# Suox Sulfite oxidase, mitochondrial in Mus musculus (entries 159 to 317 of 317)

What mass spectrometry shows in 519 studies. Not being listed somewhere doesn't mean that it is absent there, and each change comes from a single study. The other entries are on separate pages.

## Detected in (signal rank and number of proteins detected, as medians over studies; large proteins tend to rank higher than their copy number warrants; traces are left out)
  cytotoxic T cells [no. 3600 of 6600 (5 studies, 3300 to 3900)]
  retina [no. 3000 of 4500 (7 studies, 2000 to 3600)]
  lung fibroblasts [no. 3800 of 7100 (1 study)]
  frontal cortex [no. 3300 of 5400 (2 studies, 2800 to 3900)]
  prefrontal cortex [no. 3600 of 6200 (3 studies, 2000 to 3900)]
  MEF cells [no. 3300 of 5100 (1 study)]
  small cell lung cancer cells [no. 3500 of 5700 (1 study)]
  spleen B cells [no. 3500 of 5900 (2 studies, 3300 to 3800)]
  pancreatic cancer organoids [no. 3300 of 5100 (1 study)]
  sciatic nerve [no. 3800 of 6700 (4 studies, 2400 to 4200)]
  primary myoblasts [no. 3600 of 6000 (1 study)]
  cortical neurons [no. 4300 of 8600 (1 study)]
  primary neurons [no. 4500 of 9200 (1 study)]
  AML cells [no. 3500 of 5600 (1 study)]
  Neuro-2a cells [no. 4000 of 7200 (2 studies, 3300 to 4800)]
  mIMCD-3 cells [no. 3400 of 5100 (2 studies, 3200 to 3600)]
  NIH-3T3 cells [no. 3700 of 5700 (5 studies, 2200 to 4300)]
  Hepa 1-6 cells [no. 3900 of 6100 (2 studies, 3000 to 4700)]
  γδT17 cells [no. 3900 of 6100 (1 study)]
  thymus [no. 4400 of 7800 (3 studies, 2200 to 4800)]
  spinal cord neural stem cells [no. 3800 of 5400 (1 study)]
  bone marrow-derived macrophages [no. 4900 of 8000 (2 studies, 4300 to 5400)]
  splenic red pulp macrophages [no. 4500 of 6400 (1 study)]
  fibroblasts [no. 5000 of 7900 (1 study)]
  neuroblastoma tumor [no. 5100 of 8200 (2 studies, 3900 to 6400)]
  peritoneal macrophages [no. 4800 of 6800 (1 study)]

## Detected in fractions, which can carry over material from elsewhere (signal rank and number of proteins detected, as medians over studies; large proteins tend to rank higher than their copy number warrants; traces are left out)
  primary hepatocytes, culture medium [no. 100 of 2900 (1 study)]
  liver, mitochondria [no. 140 of 1600 (9 studies, middle half 110 to 210)]
  liver, cytoplasm [no. 290 of 6600 (1 study)]
  liver, extracellular vesicles [no. 180 of 1400 (1 study)]
  kidney, integral membranes [no. 220 of 1700 (1 study)]
  dental epithelium, nucleus [no. 290 of 2000 (1 study)]
  skeletal muscle, mitochondria [no. 210 of 1000 (1 study)]
  kidney, mitochondria [no. 230 of 1100 (2 studies, 220 to 240)]
  kidney, extracted fraction [no. 330 of 2300 (1 study)]
  primary hepatocytes, insoluble fraction [no. 360 of 2200 (1 study)]
  heart left ventricle, soluble fraction [no. 500 of 3800 (1 study)]
  liver, membranes [no. 490 of 3500 (1 study)]
  heart, integral membranes [no. 290 of 1100 (1 study)]
  induced regulatory T cells, cell surface [no. 450 of 2400 (1 study)]
  heart, membranes [no. 590 of 3800 (2 studies, 570 to 600)]
  heart, mitochondria [no. 380 of 1500 (4 studies, 250 to 450)]
  brown adipocytes, mitochondria [no. 700 of 3200 (1 study)]
  liver, nuclear extract [no. 1000 of 6500 (1 study)]
  brown adipose tissue, mitochondria [no. 660 of 2600 (2 studies, 260 to 1100)]
  brain, mitochondria [no. 780 of 3100 (1 study)]
  9091 pancreatic cancer cells, culture medium [no. 770 of 2700 (1 study)]
  hepatic stellate cells, membranes [no. 970 of 3900 (1 study)]
  kidney, nuclear extract [no. 1400 of 7200 (1 study)]
  liver, post-nuclear supernatant [no. 1100 of 3800 (1 study)]
  C2C12 cells, nucleus [no. 1500 of 5800 (1 study)]
  cerebral cortex, synaptoneurosomes [no. 2200 of 8600 (1 study)]
  brain microvessels, microvascular fragments [no. 2500 of 9100 (1 study)]
  bone marrow, membranes [no. 2600 of 8900 (1 study)]

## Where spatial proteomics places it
  mitochondrion [liver]

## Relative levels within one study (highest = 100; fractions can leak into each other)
  liver mitochondria 100, kidney mitochondria 26, brown adipose tissue mitochondria 11, heart mitochondria 7
  left ventricle 100, right ventricle 88, left atrium 55, right atrium 49
  podocytes 100, mesangial cells 69, glomerular endothelial cells 32
  liver 100, kidney 57, brain 21
  kidney 100, lung 7, thymus 2, spleen 1
  microglia 100, cultured microglia 7, BV-2 cells 6
  liver 100, kidney 66, brain 21
  liver 100, kidney 63, heart 55, skeletal muscle 39, down to small intestine 5

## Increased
  secreted proteins in concentrated culture supernatant of mouse 9091 pancreatic cancer cells | trametinib plus nintedanib (3 days) vs untreated | 1.6-fold (n=3)
  primary B cells from mouse lymph nodes, activated in culture | rapamycin vs no rapamycin, both with anti-IgM + anti-CD40 + IL-4 | 2.8-fold (n=3)
  splenic CD23+ B cells from mice, purified and stimulated in vitro | TLR9 ligand added vs none, in wild-type B cells stimulated with anti-IgM and anti-CD40 | 1.5-fold (n=4)
  brain of C57BL/6J mice | 4 weeks vs 1 week of age | 2-fold (n=9)
  crude mitochondrial fraction from brown adipose tissue of adult mice | cold (6 °C) for 24 h vs thermoneutrality (30 °C) | 2.4-fold (n=3)
  EpCAM+ colonic epithelial cells sorted from distal colon of C57BL/6 mice | wild-type C. rodentium-attached cells (6 dpi) vs uninfected | 1.9-fold (n=3)
  EpCAM+ colonic epithelial cells sorted from distal colon of C57BL/6 mice | CRM12 C. rodentium-attached cells (6 dpi) vs uninfected | 1.6-fold (n=3)
  EpCAM+ colonic epithelial cells sorted from distal colon of C57BL/6 mice | C. rodentium-attached vs non-attached cells, wild-type infection at 6 dpi | 2.2-fold (n=3)
  EpCAM+ colonic epithelial cells sorted from distal colon of C57BL/6 mice | C. rodentium-attached vs non-attached cells, CRM12 infection at 6 dpi | 1.9-fold (n=3)
  corpus callosum of mice | lysolecithin lesion at 14 dpi vs no injection | 1.6-fold (n=5)
  mouse EPP2 pancreatic cancer cells with doxycycline-induced Cas9 | Elp3 knockout vs control, both DMSO | 1.7-fold (n=5)
  mouse EPP2 pancreatic cancer cells with doxycycline-induced Cas9 | Ctu1 knockout vs control, both with 50 nM rapamycin | 1.7-fold (n=5)
  mouse EPP2 pancreatic cancer cells with doxycycline-induced Cas9 | Elp3 knockout vs control, both with 50 nM rapamycin | 1.5-fold (n=5)
  mouse EPP2 pancreatic cancer cells with doxycycline-induced Cas9 | 50 nM rapamycin (40 h) vs DMSO in Ctu1 knockout cells | 1.6-fold (n=5)
  kidney of C57BL/6J mice | 4 weeks vs 1 week of age | 4.2-fold (n=10)
  liver of male C57BL/6 mice | NPLC0393 vs no NPLC0393, both with CCl4 | 1.4-fold (n=3)
  liver tissue of adult male C57BL/6N mice on a high-fat diet | IMT vs vehicle, both on a high-fat diet | 1.8-fold (n=3)
  ultrapure mitochondria isolated from liver of adult male C57BL/6N mice on a high-fat diet | IMT vs vehicle, both on a high-fat diet | 1.7-fold (n=3)
  liver of C57BL/6J mice | 4 weeks vs 1 week of age | 2.5-fold (n=10)
  cytoplasmic fraction of livers from 3-month-old C57BL/6 mice | p62 S351A knock-in vs p62 wild type, both with hepatocyte Atg7 knockout | 1.9-fold
  cytoplasmic fraction of livers from 3-month-old C57BL/6 mice | p62 T352A knock-in vs p62 wild type, both with hepatocyte Atg7 knockout | 2.6-fold
  liver of mice | high-fat diet vs low-fat diet | 1.9-fold (n=5)
  cultured primary mouse mast cells | IgE and IL-4 vs untreated | 1.5-fold (n=4)
  cultured primary mouse mast cells | IgE, IL-4 and IL-33 vs untreated | 2-fold (n=4)
  mouse embryonic fibroblast (MEF) cells | osmotic stress (sucrose 450 mosm/L, 24 h) vs control medium, both mock transfected | 2.3-fold (n=5)
  mouse embryonic fibroblast (MEF) cells | osmotic stress (sucrose 450 mosm/L, 24 h) vs control medium, both Bpgm knockdown | 2.2-fold (n=5)
  MutuDC dendritic cell line from mouse | CpG vs mock | 5.8-fold (n=3)
  primary myoblasts isolated from mouse gastrocnemius muscle and expanded in culture | ERK inhibitor (24 h) vs DMSO | 4.1-fold (n=3)
  subcutaneous white adipose tissue of male C57BL/6J mice | cold (5 °C) vs thermoneutral (30 °C), 3 weeks | 2.2-fold (n=5)

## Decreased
  primary B cells from mouse lymph nodes, activated in culture | LPS + IL-4 stimulation vs naive | 9.3-fold (n=3)
  primary B cells from mouse lymph nodes | activated vs naive | 3-fold (n=3)
  CD19+ B cells sorted from lymph nodes of adult C57BL/6 mice | LPS and IL-4 (24 h) vs naive | 2.4-fold (n=3)
  B cells purified from lymph nodes of adult C57BL/6 mice | anti-CD40 (40 h) vs naive | 1.7-fold (n=3)
  B cells purified from lymph nodes of adult C57BL/6 mice | anti-CD40 + IL-4 (40 h) vs naive | 2.8-fold (n=3)
  B cells purified from lymph nodes of adult C57BL/6 mice | anti-IgM (40 h) vs naive | 7-fold (n=3)
  B cells purified from lymph nodes of adult C57BL/6 mice | anti-IgM + anti-CD40 (40 h) vs naive | 6.4-fold (n=3); this study has 2 more such comparisons
  tibial bone marrow of adult male C57BL/6JCrl mice | adenine-induced chronic kidney disease vs control diet, both vehicle-treated | 1.5-fold (n=5)
  brown adipose tissue of adult mice | germline Ucp1 knockout vs wild type | 1.8-fold (n=8)
  interscapular brown adipose tissue of mice | high-fat diet vs normal chow diet | 1.6-fold (n=4)
  C2C12 mouse myotubes | T-cadherin siRNA vs control siRNA | 1.6-fold (n=4)
  C2C12 mouse myotubes | sorafenib vs DMSO | 8.5-fold (n=3)
  CD8+ T cells from wild-type mice | CD3/CD28 stimulation for 48 h vs not stimulated, Foxk1 knockout | 2-fold (n=4)
  in vitro activated cytotoxic T lymphocytes from mouse, maintained in IL-2 | Usp30 knockout vs wild type, IL-2 maintained | 8.1-fold (n=4)
  in vitro activated cytotoxic T lymphocytes from mouse, maintained in IL-2 | Usp30 knockout vs wild type, both restimulated with anti-CD3 for 4.5 h | 2.6-fold (n=4)
  in vitro activated cytotoxic T lymphocytes from mouse, maintained in IL-2 | Usp30 knockout vs wild type, both restimulated with anti-CD3 for 4.5 h plus cycloheximide | 45-fold (n=4)
  mouse embryonic fibroblasts and early iPSC colonies during reprogramming with Yamanaka factors | CYLD-deficient vs wild-type, day 4 of reprogramming | 1.5-fold (n=3)
  heart tissue of mice | heterozygous Chchd10 mutant knock-in vs wild type | 1.5-fold (n=4)
  heart of young mice | cardiac-specific Cox10 knockout vs wild type | 1.7-fold (n=5)
  Percoll-purified mitochondria from hearts of mice | Lrpprc knockout vs control | 1.5-fold (n=3)
  hearts of mice | Rbm20-R636Q homozygous (DCM) vs wild type, both given PBS | 1.7-fold (n=4)
  NP-40 soluble fraction of left ventricles of 14-17 week old mice | Rbm20 P635L knock-in vs wild type | 1.5-fold (n=6)
  NP-40 soluble fraction of left ventricles of 14-17 week old mice | Rbm20 R636Q knock-in vs wild type | 1.9-fold (n=6)
  intestinal epithelial cells isolated from the colon of mice | wild-type Citrobacter rodentium infection vs uninfected | 1.7-fold (n=2)
  kidney of adult mice | unilateral ureteral obstruction vs sham operation | 30-fold (n=5)
  mitochondria isolated from liver of adult C3H/HeJ mice | DEN-induced tumor vs saline-treated liver | 3-fold (n=8)
  mitochondria isolated from liver of adult C3H/HeJ mice | DEN-induced tumor vs nontumor tissue of DEN-treated mice | 4.1-fold (n=9)
  liver of C57BL/6N-background mice | Apc/Smad4 intestinal cancer cachexia vs wild-type littermates, females | 1.5-fold (n=2)
  liver of C57BL/6N-background mice | Apc/Smad4 intestinal cancer cachexia vs wild-type littermates, males | 1.5-fold (n=2)
  liver of BALB/c nude mice | SEKI melanoma xenograft cachexia vs tumour-free controls, females | 1.4-fold (n=2)
  liver of 1-year-old mice | Fbxl4 knockout vs wild type | 1.8-fold (n=3)
  liver of male C57BL/6 mice | CCl4 vs olive oil control | 1.6-fold (n=3)
  liver of LAP-tTA/tetO-MYC mice | MYC-driven hepatocellular carcinoma (MYC on) vs normal liver (MYC off) | 6.5-fold (n=9)
  liver of adult C57BL/6 mice | NRF1 knockout vs control | 4.3-fold (n=12)
  livers of adult female mice after 24 h fasting | hepatocyte Tsc1 knockout with RagA GTP vs wild type | 1.3-fold (n=4)
  liver of mice | advanced NASH (fibrotic) vs normal | 1.7-fold (n=8)
  liver of mice | Suox knockout vs wild type | 1.9-fold (n=5)
  cytoplasmic fraction of livers from 3-month-old C57BL/6 mice | hepatocyte-specific Atg7 knockout vs control | 3.7-fold
  cytoplasmic fraction of livers from 3-month-old C57BL/6 mice | hepatocyte Atg7 knockout with p62 S351A vs control | 2.1-fold
  mouse lung tumor-derived cells expressing Eml4-Alk variant 1 | alectinib vs DMSO | quantified only in V1 DMSO (n=4)
  mouse lung tumor-derived cells expressing Eml4-Alk variant 1 | lorlatinib vs DMSO | 3.6-fold (n=4)
  pancreatic islets of female mice | beta-cell Vps41 knockout vs floxed control | 1.5-fold (n=3)
  proximal colon of mice | treated vs untreated | 1.7-fold (n=8)
  right ventricle of mice | Pkp2 conditional knockout vs control | 1.4-fold (n=5)
  visceral white adipose tissue of adult male C57BL/6 mice | high-fat diet vs control diet | 3.1-fold (n=6)

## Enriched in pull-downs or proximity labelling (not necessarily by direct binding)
  pull-downs from nucleoplasmic fractions of livers of wild-type mice vs pull-downs from pooled nucleoplasmic and nucleolar fractions of livers of wild-type mice | BMAL1 pull-down vs IgG, nucleoplasmic fraction at ZT20 | 2.3-fold (n=4)

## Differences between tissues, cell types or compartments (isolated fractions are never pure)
  Mus musculus | brain capillary fraction vs whole brain lysate | 1.9-fold higher (n=4)
  Mus musculus | isolated brain endothelial cells vs full brain tissue | 2-fold higher (n=4)
  Mus musculus | distal vs proximal colon epithelium | 1.8-fold lower (n=4)
  Mus musculus mitochondria | heart vs skeletal muscle mitochondria, fed | 3.1-fold lower (n=5)
  Mus musculus mitochondria | kidney vs liver | 3.9-fold lower (n=5)
  Mus musculus | kidney vs brain | 2.7-fold higher (n=2)
  Mus musculus | kidney vs brain | 3-fold higher (n=2)
  Mus musculus nuclear extract | kidney vs liver, ZT4 | 1.5-fold lower (n=3)
  heart tissue of mice | left atrium vs left ventricle | 1.8-fold lower (n=3)
  Mus musculus mitochondria | liver vs heart | 15-fold higher (n=5)
  hepatocytes sorted by CD73 and E-cadherin from mouse liver | lobule layer 8 vs lobule layer 1 | 1.5-fold lower (n=5)
  Mus musculus | liver vs brain | 4.8-fold higher (n=2)
  Mus musculus liver | pericentric heterochromatin vs whole nuclei, liver | quantified only in liver nuclei (n=3)
  Mus musculus | liver vs brain | 4.6-fold higher (n=2)
  Mus musculus | lung vs kidney | 16-fold lower (n=3)
  Mus musculus nuclear extract | lung vs liver, ZT7 | 2.3-fold lower (n=3)
  Mus musculus nuclear extract | lung vs liver, ZT10 | 7.2-fold lower (n=3)
  Mus musculus | mesangial cells vs endothelial cells | 2-fold higher (n=5)
  Mus musculus | podocytes vs endothelial cells | 3-fold higher (n=5)
  heart tissue of mice | right atrium vs right ventricle | 1.8-fold lower (n=3)
  Mus musculus | epithelial cell-enriched fraction vs whole jejunum tissue | 3-fold higher (n=9)